## Clostridioides difficile Fumarate hydratase class I, subunit A (fumA) [Q18AK2]

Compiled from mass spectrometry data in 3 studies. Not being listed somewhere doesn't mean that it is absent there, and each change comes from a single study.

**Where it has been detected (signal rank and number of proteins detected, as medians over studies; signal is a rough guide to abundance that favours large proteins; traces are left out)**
  cultured cells	rank 680 of 1500 (2 studies, 320 to 1000)
  cultured cells (Clostridioides difficile with Agathobacter rectalis)	rank 740 of 1700 (1 study)

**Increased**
  Clostridioides difficile 630 grown anaerobically in mGAM medium; co-culture with Agathobacter rectalis vs mono-culture: 1.5x (n=4)

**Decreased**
  Clostridioides difficile ATCC 9689 cells grown in RCM medium in a transwell bottom chamber; co-culture with Bifidobacterium longum (separated by transwell membrane, 10 h) vs monoculture: 1.5x (n=4)